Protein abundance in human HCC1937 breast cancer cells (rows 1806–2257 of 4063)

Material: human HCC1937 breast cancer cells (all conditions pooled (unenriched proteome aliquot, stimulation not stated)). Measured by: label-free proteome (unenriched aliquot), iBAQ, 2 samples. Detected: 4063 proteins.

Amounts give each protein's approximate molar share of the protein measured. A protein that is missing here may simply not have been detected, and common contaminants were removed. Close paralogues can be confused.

  FAM136A Protein FAM136A	43 ppm
  PLPBP Pyridoxal phosphate homeostasis protein	43 ppm
  HDAC1 Histone deacetylase 1	43 ppm
  DPYSL2 Dihydropyrimidinase-related protein 2	43 ppm
  TMA7 Translation machinery-associated protein 7	43 ppm
  FAF1 FAS-associated factor 1	43 ppm
  SSU72 RNA polymerase II subunit A C-terminal domain phosphatase SSU72	43 ppm
  EPCAM Epithelial cell adhesion molecule	43 ppm
  STX4 Syntaxin-4	43 ppm
  DHRS9 Dehydrogenase/reductase SDR family member 9	42 ppm
  HUWE1 E3 ubiquitin-protein ligase HUWE1	42 ppm
  KPNA4 Importin subunit alpha-3	42 ppm
  SEPTIN10 Septin-10	42 ppm
  TRMT61A tRNA (adenine(58)-N(1))-methyltransferase catalytic subunit TRMT61A	42 ppm
  RAB8A Ras-related protein Rab-8A	42 ppm
  IPO4 Importin-4	42 ppm
  PALLD Palladin	42 ppm
  TRIM29 Tripartite motif-containing protein 29	42 ppm
  DUT Deoxyuridine 5'-triphosphate nucleotidohydrolase, mitochondrial	42 ppm
  MB Myoglobin	42 ppm
  PCYOX1 Prenylcysteine oxidase 1	42 ppm
  CTSH Pro-cathepsin H	42 ppm
  IAH1 Isoamyl acetate-hydrolyzing esterase 1 homolog	42 ppm
  GPS1 COP9 signalosome complex subunit 1	42 ppm
  GGA1 ADP-ribosylation factor-binding protein GGA1	42 ppm
  HARS2 Histidine--tRNA ligase, mitochondrial	42 ppm
  PRPF38B Pre-mRNA-splicing factor 38B	42 ppm
  RAB3D Ras-related protein Rab-3D	42 ppm
  IER3IP1 Immediate early response 3-interacting protein 1	42 ppm
  PACSIN3 Protein kinase C and casein kinase substrate in neurons protein 3	42 ppm
  LAMTOR3 Ragulator complex protein LAMTOR3	41 ppm
  NUP93 Nuclear pore complex protein Nup93	41 ppm
  SLC25A13 Electrogenic aspartate/glutamate antiporter SLC25A13, mitochondrial	41 ppm
  MRPL24 Large ribosomal subunit protein uL24m	41 ppm
  ATG12 Ubiquitin-like protein ATG12	41 ppm
  MAPK14 Mitogen-activated protein kinase 14	41 ppm
  ATP6V1H V-type proton ATPase subunit H	41 ppm
  SPTLC1 Serine palmitoyltransferase 1	41 ppm
  CNOT9 CCR4-NOT transcription complex subunit 9	41 ppm
  SLC44A1 Choline transporter-like protein 1	41 ppm
  MRPS31 Small ribosomal subunit protein mS31	41 ppm
  XPO5 Exportin-5	41 ppm
  ARL2 ADP-ribosylation factor-like protein 2	41 ppm
  MYEF2 Myelin expression factor 2	41 ppm
  LIMA1 LIM domain and actin-binding protein 1	41 ppm
  ACACA Acetyl-CoA carboxylase 1	41 ppm
  ARPIN/AP3S2 Arpin	40 ppm
  MRPL50 Large ribosomal subunit protein mL50	40 ppm
  SETD7 Histone-lysine N-methyltransferase SETD7	40 ppm
  ALDH5A1 Succinate-semialdehyde dehydrogenase, mitochondrial	40 ppm
  COPS6 COP9 signalosome complex subunit 6	40 ppm
  DNAJC19 Mitochondrial import inner membrane translocase subunit TIM14	40 ppm
  HNRNPUL1 Heterogeneous nuclear ribonucleoprotein U-like protein 1	40 ppm
  MRPL20 Large ribosomal subunit protein bL20m	40 ppm
  BRIX1 Ribosome biogenesis protein BRX1 homolog	40 ppm
  NUP62 Nuclear pore glycoprotein p62	40 ppm
  MBOAT7 Membrane-bound acylglycerophosphatidylinositol O-acyltransferase MBOAT7	40 ppm
  DNAJC7 DnaJ homolog subfamily C member 7	40 ppm
  SNAPIN SNARE-associated protein Snapin	40 ppm
  FBXO2 F-box only protein 2	40 ppm
  HDHD3 Haloacid dehalogenase-like hydrolase domain-containing protein 3	40 ppm
  SMU1 WD40 repeat-containing protein SMU1	40 ppm
  NCAPG Condensin complex subunit 3	40 ppm
  SAMM50 Sorting and assembly machinery component 50 homolog	39 ppm
  PADI3 Protein-arginine deiminase type-3	39 ppm
  SLC7A5 Large neutral amino acids transporter small subunit 1	39 ppm
  TRAPPC3 Trafficking protein particle complex subunit 3	39 ppm
  LBR Delta(14)-sterol reductase LBR	39 ppm
  SCPEP1 Retinoid-inducible serine carboxypeptidase	39 ppm
  AAMDC Mth938 domain-containing protein	39 ppm
  TPP1 Tripeptidyl-peptidase 1	39 ppm
  AP1S1 AP-1 complex subunit sigma-1A	39 ppm
  NCLN BOS complex subunit NCLN	39 ppm
  RGS10 Regulator of G-protein signaling 10	39 ppm
  ACSS2 Acetyl-coenzyme A synthetase, cytoplasmic	39 ppm
  RTCA RNA 3'-terminal phosphate cyclase	39 ppm
  ARFGAP2 ADP-ribosylation factor GTPase-activating protein 2	39 ppm
  IFITM3 Interferon-induced transmembrane protein 3	39 ppm
  BLOC1S2 Biogenesis of lysosome-related organelles complex 1 subunit 2	39 ppm
  ACOX1 Peroxisomal acyl-coenzyme A oxidase 1	39 ppm
  PNPO Pyridoxine-5'-phosphate oxidase	39 ppm
  UBXN7 UBX domain-containing protein 7	38 ppm
  MRPL13 Large ribosomal subunit protein uL13m	38 ppm
  YTHDF3 YTH domain-containing family protein 3	38 ppm
  NFYC Nuclear transcription factor Y subunit gamma	38 ppm
  FBL rRNA 2'-O-methyltransferase fibrillarin	38 ppm
  UNC45A Protein unc-45 homolog A	38 ppm
  CLUH Clustered mitochondria protein homolog	38 ppm
  UAP1 UDP-N-acetylhexosamine pyrophosphorylase	38 ppm
  LZTFL1 Leucine zipper transcription factor-like protein 1	38 ppm
  LPCAT1 Lysophosphatidylcholine acyltransferase 1	38 ppm
  OVCA2 Esterase OVCA2	38 ppm
  ABAT 4-aminobutyrate aminotransferase, mitochondrial	38 ppm
  SSH3 Protein phosphatase Slingshot homolog 3	38 ppm
  UBE2E1/UBE2E2/UBE2E3 Ubiquitin-conjugating enzyme E2 E1	38 ppm
  MRPL38 Large ribosomal subunit protein mL38	37 ppm
  HNRNPUL2 Heterogeneous nuclear ribonucleoprotein U-like protein 2	37 ppm
  RAB3GAP2 Rab3 GTPase-activating protein non-catalytic subunit	37 ppm
  NELFA Negative elongation factor A	37 ppm
  DFFA DNA fragmentation factor subunit alpha	37 ppm
  CTPS2 CTP synthase 2	37 ppm
  CD109 CD109 antigen	37 ppm
  ZC3HAV1 Zinc finger CCCH-type antiviral protein 1	37 ppm
  QDPR Dihydropteridine reductase	37 ppm
  TMEM214 Transmembrane protein 214	37 ppm
  ATP2A3 Sarcoplasmic/endoplasmic reticulum calcium ATPase 3	37 ppm
  TMEM126A Transmembrane protein 126A	37 ppm
  ORMDL1/ORMDL2 ORM1-like protein 1	37 ppm
  CHP1 Calcineurin B homologous protein 1	37 ppm
  CLIC3 Chloride intracellular channel protein 3	37 ppm
  CNPY2 Protein canopy homolog 2	37 ppm
  ABCF2 ATP-binding cassette sub-family F member 2	37 ppm
  MRPL17 Large ribosomal subunit protein bL17m	37 ppm
  RAP2B/RAP2A Ras-related protein Rap-2b	37 ppm
  SGTA Small glutamine-rich tetratricopeptide repeat-containing protein alpha	37 ppm
  INPP4B Inositol polyphosphate 4-phosphatase type II	37 ppm
  ZNG1A/ZNG1B Zinc-regulated GTPase metalloprotein activator 1A	37 ppm
  SRRM1 Serine/arginine repetitive matrix protein 1	37 ppm
  ABCF3 ATP-binding cassette sub-family F member 3	37 ppm
  HSPA14 Heat shock 70 kDa protein 14	37 ppm
  MRPS2 Small ribosomal subunit protein uS2m	36 ppm
  MRPL4 Large ribosomal subunit protein uL4m	36 ppm
  SDHAF2 Succinate dehydrogenase assembly factor 2, mitochondrial	36 ppm
  TBC1D15 TBC1 domain family member 15	36 ppm
  BPNT2 Golgi-resident adenosine 3',5'-bisphosphate 3'-phosphatase	36 ppm
  FERMT2 Fermitin family homolog 2	36 ppm
  BCAM Basal cell adhesion molecule	36 ppm
  PON2 Serum paraoxonase/arylesterase 2	36 ppm
  C3 Complement C3	36 ppm
  PRPF8 Pre-mRNA-processing-splicing factor 8	36 ppm
  COX19 Cytochrome c oxidase assembly protein COX19	36 ppm
  PSAP Prosaposin	36 ppm
  KEAP1 Kelch-like ECH-associated protein 1	36 ppm
  CPVL Probable serine carboxypeptidase CPVL	36 ppm
  PARD6B Partitioning defective 6 homolog beta	36 ppm
  TNFAIP2 Tumor necrosis factor alpha-induced protein 2	36 ppm
  HDHD2 Haloacid dehalogenase-like hydrolase domain-containing protein 2	35 ppm
  RNF114 E3 ubiquitin-protein ligase RNF114	35 ppm
  SMC1A Structural maintenance of chromosomes protein 1A	35 ppm
  AASDHPPT L-aminoadipate-semialdehyde dehydrogenase-phosphopantetheinyl transferase	35 ppm
  GOLGA2 Golgin subfamily A member 2	35 ppm
  FNTA Protein farnesyltransferase/geranylgeranyltransferase type-1 subunit alpha	35 ppm
  CIAPIN1 Anamorsin	35 ppm
  NCK1 SH2/SH3 adapter protein NCK1	35 ppm
  COMMD4 COMM domain-containing protein 4	35 ppm
  ZC3H15 Zinc finger CCCH domain-containing protein 15	35 ppm
  IFI35 Interferon-induced 35 kDa protein	35 ppm
  TBRG4 FAST kinase domain-containing protein 4	35 ppm
  SDF4 45 kDa calcium-binding protein	35 ppm
  NADK2 NAD kinase 2, mitochondrial	35 ppm
  IMUP Immortalization up-regulated protein	35 ppm
  ANXA11 Annexin A11	35 ppm
  PBK Lymphokine-activated killer T-cell-originated protein kinase	35 ppm
  IGF2BP2 Insulin-like growth factor 2 mRNA-binding protein 2	35 ppm
  CAV1 Caveolin-1	35 ppm
  AARSD1 Alanyl-tRNA editing protein Aarsd1	35 ppm
  EIF2B3 Translation initiation factor eIF2B subunit gamma	35 ppm
  LPCAT3 Lysophospholipid acyltransferase 5	34 ppm
  CD81 CD81 antigen	34 ppm
  TJP2 Tight junction protein 2	34 ppm
  BAG3 BAG family molecular chaperone regulator 3	34 ppm
  KDM1A Lysine-specific histone demethylase 1A	34 ppm
  NDUFA2 NADH dehydrogenase [ubiquinone] 1 alpha subcomplex subunit 2	34 ppm
  SAR1B Small COPII coat GTPase SAR1B	34 ppm
  ATXN7L3 Ataxin-7-like protein 3	34 ppm
  RBM17 Splicing factor 45	34 ppm
  LMCD1 LIM and cysteine-rich domains protein 1	34 ppm
  SMARCA5 SWI/SNF-related matrix-associated actin-dependent regulator of chromatin subfamily A member 5	34 ppm
  CREG1 Protein CREG1	34 ppm
  NAXD ATP-dependent (S)-NAD(P)H-hydrate dehydratase	34 ppm
  PDE6D Retinal rod rhodopsin-sensitive cGMP 3',5'-cyclic phosphodiesterase subunit delta	34 ppm
  PRPSAP1 Phosphoribosyl pyrophosphate synthase-associated protein 1	34 ppm
  SNRNP40 U5 small nuclear ribonucleoprotein 40 kDa protein	34 ppm
  AHCYL1 S-adenosylhomocysteine hydrolase-like protein 1	34 ppm
  LNPEP Leucyl-cystinyl aminopeptidase	34 ppm
  PKP3 Plakophilin-3	34 ppm
  CDS2 Phosphatidate cytidylyltransferase 2	34 ppm
  FKBP15 FK506-binding protein 15	34 ppm
  ABI1 Abl interactor 1	34 ppm
  DR1 Protein Dr1	34 ppm
  DHRS1 Dehydrogenase/reductase SDR family member 1	34 ppm
  FLYWCH2 FLYWCH family member 2	33 ppm
  MRPL28 Large ribosomal subunit protein bL28m	33 ppm
  ALDH2 Aldehyde dehydrogenase, mitochondrial	33 ppm
  EHHADH Peroxisomal bifunctional enzyme	33 ppm
  SGPL1 Sphingosine-1-phosphate lyase 1	33 ppm
  TUBG1/TUBG2 Tubulin gamma-1 chain	33 ppm
  BABAM2 BRISC and BRCA1-A complex member 2	33 ppm
  SCIN Scinderin	33 ppm
  HMGCS1 Hydroxymethylglutaryl-CoA synthase, cytoplasmic	33 ppm
  ERGIC2 Endoplasmic reticulum-Golgi intermediate compartment protein 2	33 ppm
  TOLLIP Toll-interacting protein	33 ppm
  NCAM2 Neural cell adhesion molecule 2	33 ppm
  PYM1 Partner of Y14 and mago	33 ppm
  MRPL9 Large ribosomal subunit protein bL9m	33 ppm
  UROD Uroporphyrinogen decarboxylase	33 ppm
  CCDC134 Coiled-coil domain-containing protein 134	33 ppm
  POGLUT3 Protein O-glucosyltransferase 3	33 ppm
  PARN Poly(A)-specific ribonuclease PARN	33 ppm
  L1RE1 LINE-1 retrotransposable element ORF1 protein	33 ppm
  GINS3 DNA replication complex GINS protein PSF3	33 ppm
  NCAPD2 Condensin complex subunit 1	33 ppm
  TOR1A Torsin-1A	33 ppm
  TBCB Tubulin-folding cofactor B	33 ppm
  CTSL Procathepsin L	32 ppm
  CASP2 Caspase-2	32 ppm
  LARP1 La-related protein 1	32 ppm
  PRORP Mitochondrial ribonuclease P catalytic subunit	32 ppm
  FBXO22 F-box only protein 22	32 ppm
  CDIPT CDP-diacylglycerol--inositol 3-phosphatidyltransferase	32 ppm
  ATAD3A/ATAD3B ATPase family AAA domain-containing protein 3A	32 ppm
  ATG7 Ubiquitin-like modifier-activating enzyme ATG7	32 ppm
  GUSB Beta-glucuronidase	32 ppm
  GRSF1 G-rich sequence factor 1	32 ppm
  PMPCA Mitochondrial-processing peptidase subunit alpha	32 ppm
  BAX Apoptosis regulator BAX	32 ppm
  PELO Protein pelota homolog	32 ppm
  BDH2 Dehydrogenase/reductase SDR family member 6	32 ppm
  ECPAS Proteasome adapter and scaffold protein ECM29	32 ppm
  B4GALT1 Beta-1,4-galactosyltransferase 1	32 ppm
  CDC5L Cell division cycle 5-like protein	32 ppm
  SMC3 Structural maintenance of chromosomes protein 3	32 ppm
  PSMD10 26S proteasome non-ATPase regulatory subunit 10	32 ppm
  FAM114A2 Protein FAM114A2	32 ppm
  UBE2S Ubiquitin-conjugating enzyme E2 S	31 ppm
  RBM26 RNA-binding protein 26	31 ppm
  RAB3GAP1 Rab3 GTPase-activating protein catalytic subunit	31 ppm
  HPDL 4-hydroxyphenylpyruvate dioxygenase-like protein	31 ppm
  EXOSC7 Exosome complex component RRP42	31 ppm
  ALCAM CD166 antigen	31 ppm
  TAMM41 Phosphatidate cytidylyltransferase, mitochondrial	31 ppm
  SCCPDH Saccharopine dehydrogenase-like oxidoreductase	31 ppm
  ISG15 Ubiquitin-like protein ISG15	31 ppm
  SCAMP1 Secretory carrier-associated membrane protein 1	31 ppm
  TMED3 Transmembrane emp24 domain-containing protein 3	31 ppm
  RAB31 Ras-related protein Rab-31	31 ppm
  TAP2 Antigen peptide transporter 2	31 ppm
  GTF2A1 Transcription initiation factor IIA subunit 1	31 ppm
  PRPF6 Pre-mRNA-processing factor 6	31 ppm
  PRPF31 U4/U6 small nuclear ribonucleoprotein Prp31	31 ppm
  MRPL21 Large ribosomal subunit protein bL21m	31 ppm
  YES1/FYN Tyrosine-protein kinase Yes	31 ppm
  EXOC5 Exocyst complex component 5	31 ppm
  NSDHL Sterol-4-alpha-carboxylate 3-dehydrogenase, decarboxylating	31 ppm
  ARRB1 Beta-arrestin-1	31 ppm
  ZPR1 Zinc finger protein ZPR1	31 ppm
  PRKRA Interferon-inducible double-stranded RNA-dependent protein kinase activator A	31 ppm
  HEXIM1 Protein HEXIM1	31 ppm
  MYO1D Unconventional myosin-Id	31 ppm
  ZBTB8OS Protein archease	31 ppm
  NEK9 Serine/threonine-protein kinase Nek9	31 ppm
  TIA1 Cytotoxic granule associated RNA binding protein TIA1	31 ppm
  EIF4B Eukaryotic translation initiation factor 4B	31 ppm
  LSM4 U6 snRNA-associated Sm-like protein LSm4	31 ppm
  CANT1 Soluble calcium-activated nucleotidase 1	30 ppm
  BAG2 BAG family molecular chaperone regulator 2	30 ppm
  HDDC2 5'-deoxynucleotidase HDDC2	30 ppm
  PPM1A Protein phosphatase 1A	30 ppm
  CBX5 Chromobox protein homolog 5	30 ppm
  PLRG1 Pleiotropic regulator 1	30 ppm
  GINS2 DNA replication complex GINS protein PSF2	30 ppm
  PAAF1 Proteasomal ATPase-associated factor 1	30 ppm
  DNAJA4 DnaJ homolog subfamily A member 4	30 ppm
  MRPL53 Large ribosomal subunit protein mL53	30 ppm
  SIN3A Paired amphipathic helix protein Sin3a	30 ppm
  LRPAP1 Alpha-2-macroglobulin receptor-associated protein	30 ppm
  PEX19/DCAF8 Peroxisomal biogenesis factor 19	30 ppm
  GBA1 Lysosomal acid glucosylceramidase	30 ppm
  GALM Galactose mutarotase	30 ppm
  SNX27 Sorting nexin-27	30 ppm
  LAMTOR1 Ragulator complex protein LAMTOR1	30 ppm
  CLPX ATP-dependent clpX-like chaperone, mitochondrial	30 ppm
  NCKAP1 Nck-associated protein 1	30 ppm
  MTCH1 Mitochondrial carrier homolog 1	30 ppm
  COMMD10 COMM domain-containing protein 10	30 ppm
  ARGLU1 Arginine and glutamate-rich protein 1	30 ppm
  RPA2 Replication protein A 32 kDa subunit	30 ppm
  PNPT1 Polyribonucleotide nucleotidyltransferase 1, mitochondrial	29 ppm
  IL1RN Interleukin-1 receptor antagonist protein	29 ppm
  DUSP23 Dual specificity protein phosphatase 23	29 ppm
  NHLRC2 NHL repeat-containing protein 2	29 ppm
  CFAP20 Cilia- and flagella-associated protein 20	29 ppm
  TRNT1 CCA tRNA nucleotidyltransferase 1, mitochondrial	29 ppm
  FLII Protein flightless-1 homolog	29 ppm
  RTN4IP1 NAD(P)H oxidoreductase RTN4IP1, mitochondrial	29 ppm
  GSTZ1 maleylacetoacetate isomerase	29 ppm
  CMBL Carboxymethylenebutenolidase homolog	29 ppm
  TIMM50 Mitochondrial import inner membrane translocase subunit TIM50	29 ppm
  NDUFAF2 NADH dehydrogenase [ubiquinone] 1 alpha subcomplex assembly factor 2	29 ppm
  MYO18A Unconventional myosin-XVIIIa	29 ppm
  PPP6R3 Serine/threonine-protein phosphatase 6 regulatory subunit 3	29 ppm
  DIS3 Exosome complex exonuclease RRP44	29 ppm
  BCKDHA 2-oxoisovalerate dehydrogenase subunit alpha, mitochondrial	29 ppm
  MRPS28 Small ribosomal subunit protein bS1m	29 ppm
  HEATR3 HEAT repeat-containing protein 3	29 ppm
  MSH6 DNA mismatch repair protein Msh6	29 ppm
  SULT2B1 Sulfotransferase 2B1	29 ppm
  CDC73 Parafibromin	28 ppm
  MGLL Monoglyceride lipase	28 ppm
  USP15 Ubiquitin carboxyl-terminal hydrolase 15	28 ppm
  MRPS9 Small ribosomal subunit protein uS9m	28 ppm
  TOR1AIP1 Torsin-1A-interacting protein 1	28 ppm
  SEPTIN6 Septin-6	28 ppm
  CHMP3 Charged multivesicular body protein 3	28 ppm
  PAPSS1 Bifunctional 3'-phosphoadenosine 5'-phosphosulfate synthase 1	28 ppm
  GGCX Vitamin K-dependent gamma-carboxylase	28 ppm
  EHD2 EH domain-containing protein 2	28 ppm
  YY1 Transcriptional repressor protein YY1	28 ppm
  WDR5 WD repeat-containing protein 5	28 ppm
  PACS1 Phosphofurin acidic cluster sorting protein 1	28 ppm
  PCCB Propionyl-CoA carboxylase beta chain, mitochondrial	28 ppm
  ARHGDIB Rho GDP-dissociation inhibitor 2	28 ppm
  GPT2 Alanine aminotransferase 2	28 ppm
  QNG1 Queuosine 5'-phosphate N-glycosylase/hydrolase	28 ppm
  PTMA Prothymosin alpha	28 ppm
  SMARCE1 SWI/SNF-related matrix-associated actin-dependent regulator of chromatin subfamily E member 1	28 ppm
  MRPS17 Small ribosomal subunit protein uS17m	28 ppm
  STAM2 Signal transducing adapter molecule 2	28 ppm
  KIFBP KIF-binding protein	28 ppm
  MMAB Corrinoid adenosyltransferase MMAB	28 ppm
  PEX14 Peroxisomal membrane protein PEX14	28 ppm
  EXOC7 Exocyst complex component 7	27 ppm
  MRPS35 Small ribosomal subunit protein mS35	27 ppm
  OSBPL2 Oxysterol-binding protein-related protein 2	27 ppm
  PNPLA4 Patatin-like phospholipase domain-containing protein 4	27 ppm
  WDR26 WD repeat-containing protein 26	27 ppm
  AIF1L Allograft inflammatory factor 1-like	27 ppm
  AACS Acetoacetyl-CoA synthetase	27 ppm
  GEMIN5 Gem-associated protein 5	27 ppm
  RPP30 Ribonuclease P protein subunit p30	27 ppm
  YARS2 Tyrosine--tRNA ligase, mitochondrial	27 ppm
  PLAA Phospholipase A-2-activating protein	27 ppm
  SRRT Serrate RNA effector molecule homolog	27 ppm
  SDSL Serine dehydratase-like	27 ppm
  RIGI Antiviral innate immune response receptor RIG-I	27 ppm
  RAP1A Ras-related protein Rap-1A	27 ppm
  RALY RNA-binding protein Raly	27 ppm
  OGA Protein O-GlcNAcase	27 ppm
  CSK Tyrosine-protein kinase CSK	27 ppm
  ATP6V1D V-type proton ATPase subunit D	26 ppm
  SCO1 Protein SCO1 homolog, mitochondrial	26 ppm
  HID1 Protein HID1	26 ppm
  EEFSEC Selenocysteine-specific elongation factor	26 ppm
  STAT6 Signal transducer and activator of transcription 6	26 ppm
  PGRMC2 Membrane-associated progesterone receptor component 2	26 ppm
  PARVA Alpha-parvin	26 ppm
  ATP6V0A1 V-type proton ATPase 116 kDa subunit a 1	26 ppm
  SWAP70 Switch-associated protein 70	26 ppm
  CCAR1 Cell division cycle and apoptosis regulator protein 1	26 ppm
  PRKCI Protein kinase C iota type	26 ppm
  RABL3 Rab-like protein 3	26 ppm
  TFB2M Dimethyladenosine transferase 2, mitochondrial	26 ppm
  PTGIS Prostacyclin synthase	26 ppm
  GTPBP10 GTP-binding protein 10	26 ppm
  THOP1 Thimet oligopeptidase	26 ppm
  BRK1 Protein BRICK1	26 ppm
  MTARC2 Mitochondrial amidoxime reducing component 2	26 ppm
  USP39 Ubiquitin carboxyl-terminal hydrolase 39	26 ppm
  TRIP10 Cdc42-interacting protein 4	26 ppm
  OGFOD1 Prolyl 3-hydroxylase OGFOD1	25 ppm
  QRICH1 Transcriptional regulator QRICH1	25 ppm
  STARD10 START domain-containing protein 10	25 ppm
  SNU13 NHP2-like protein 1	25 ppm
  EIF3J Eukaryotic translation initiation factor 3 subunit J	25 ppm
  STX6 Syntaxin-6	25 ppm
  CHD4 Chromodomain-helicase-DNA-binding protein 4	25 ppm
  GPX1 Glutathione peroxidase 1	25 ppm
  EXOSC5 Exosome complex component RRP46	25 ppm
  CAVIN3 Caveolae-associated protein 3	25 ppm
  OARD1 ADP-ribose glycohydrolase OARD1	25 ppm
  AP1M1 AP-1 complex subunit mu-1	25 ppm
  TSPO Translocator protein	25 ppm
  GALK2 N-acetylgalactosamine kinase	25 ppm
  PLIN2 Perilipin-2	25 ppm
  TXLNA Alpha-taxilin	25 ppm
  CYP4F11 Cytochrome P450 4F11	25 ppm
  PPP2R1B Serine/threonine-protein phosphatase 2A 65 kDa regulatory subunit A beta isoform	25 ppm
  AGL Glycogen debranching enzyme	25 ppm
  GRWD1 Glutamate-rich WD repeat-containing protein 1	25 ppm
  GUK1 Guanylate kinase	25 ppm
  CERS5 Ceramide synthase 5	25 ppm
  NUP54 Nucleoporin p54	25 ppm
  TIGD1 Tigger transposable element-derived protein 1	25 ppm
  TOM1L1 TOM1-like protein 1	25 ppm
  STOM Stomatin	25 ppm
  COMMD2 COMM domain-containing protein 2	25 ppm
  NUDT19 Acyl-coenzyme A diphosphatase NUDT19	25 ppm
  VPS4B Vacuolar protein sorting-associated protein 4B	25 ppm
  L2HGDH L-2-hydroxyglutarate dehydrogenase, mitochondrial	25 ppm
  FOXK1 Forkhead box protein K1	25 ppm
  NAF1 H/ACA ribonucleoprotein complex non-core subunit NAF1	25 ppm
  OSGEP tRNA N6-adenosine threonylcarbamoyltransferase	25 ppm
  ZNF207 BUB3-interacting and GLEBS motif-containing protein ZNF207	25 ppm
  VAMP7 Vesicle-associated membrane protein 7	25 ppm
  SART3 Spliceosome associated factor 3, U4/U6 recycling protein	24 ppm
  PTK7 Inactive tyrosine-protein kinase 7	24 ppm
  THOC2 THO complex subunit 2	24 ppm
  GCLC Glutamate--cysteine ligase catalytic subunit	24 ppm
  SREK1 Splicing regulatory glutamine/lysine-rich protein 1	24 ppm
  AP3S1 AP-3 complex subunit sigma-1	24 ppm
  BLOC1S1 Biogenesis of lysosome-related organelles complex 1 subunit 1	24 ppm
  E9PSI1 Transmembrane 9 superfamily member	24 ppm
  ARFIP2 Arfaptin-2	24 ppm
  GMPPB Mannose-1-phosphate guanylyltransferase catalytic subunit beta	24 ppm
  CHMP2B Charged multivesicular body protein 2b	24 ppm
  RAB5B Ras-related protein Rab-5B	24 ppm
  EPS8L1 Epidermal growth factor receptor kinase substrate 8-like protein 1	24 ppm
  PLCB3 1-phosphatidylinositol 4,5-bisphosphate phosphodiesterase beta-3	24 ppm
  PTGFRN Prostaglandin F2 receptor negative regulator	24 ppm
  PODXL Podocalyxin	24 ppm
  GTF2F2 General transcription factor IIF subunit 2	24 ppm
  AGTRAP Type-1 angiotensin II receptor-associated protein	24 ppm
  MAPT Microtubule-associated protein tau	24 ppm
  PDIA5 Protein disulfide-isomerase A5	24 ppm
  ELP1 Elongator complex protein 1	24 ppm
  PSMG2 Proteasome assembly chaperone 2	24 ppm
  CUL4A Cullin-4A	24 ppm
  RAB9A Ras-related protein Rab-9A	24 ppm
  MTA2 Metastasis-associated protein MTA2	24 ppm
  ABRAXAS2 BRISC complex subunit Abraxas 2	24 ppm
  REPS1 RalBP1-associated Eps domain-containing protein 1	24 ppm
  NUBP2 Cytosolic Fe-S cluster assembly factor NUBP2	24 ppm
  PPP1CB Serine/threonine-protein phosphatase PP1-beta catalytic subunit	24 ppm
  MAPK13 Mitogen-activated protein kinase 13	24 ppm
  GCA Grancalcin	24 ppm
  PBLD Phenazine biosynthesis-like domain-containing protein	24 ppm
  ISCU Iron-sulfur cluster assembly enzyme ISCU	24 ppm
  ACTR1B Beta-centractin	23 ppm
  MTX2 Metaxin-2	23 ppm
  PNN Pinin	23 ppm
  BRCC3 Lys-63-specific deubiquitinase BRCC36	23 ppm
  GTF2F1 General transcription factor IIF subunit 1	23 ppm
  LRRFIP2 Leucine-rich repeat flightless-interacting protein 2	23 ppm
  DDX42 ATP-dependent RNA helicase DDX42	23 ppm
  DNAAF5 Dynein axonemal assembly factor 5	23 ppm
  RCOR1 REST corepressor 1	23 ppm
  RBM25 RNA-binding protein 25	23 ppm
  GAPVD1 GTPase-activating protein and VPS9 domain-containing protein 1	23 ppm
  CC2D1A Coiled-coil and C2 domain-containing protein 1A	23 ppm
  GALT Galactose-1-phosphate uridylyltransferase	23 ppm
  CRYZL1 Quinone oxidoreductase-like protein 1	23 ppm
  DHRS4/DHRS4L2 Dehydrogenase/reductase SDR family member 4	23 ppm
  OS9 Protein OS-9	23 ppm
  SLFN5 Schlafen family member 5	23 ppm
  DHODH Dihydroorotate dehydrogenase (quinone), mitochondrial	23 ppm
  EDC4 Enhancer of mRNA-decapping protein 4	23 ppm
  STK10 Serine/threonine-protein kinase 10	23 ppm
  RUFY1 RUN and FYVE domain-containing protein 1	23 ppm
  F3 Tissue factor	23 ppm
  PIN4 Peptidyl-prolyl cis-trans isomerase NIMA-interacting 4	23 ppm
  EMC2 ER membrane protein complex subunit 2	23 ppm
  LRRC57 Leucine-rich repeat-containing protein 57	23 ppm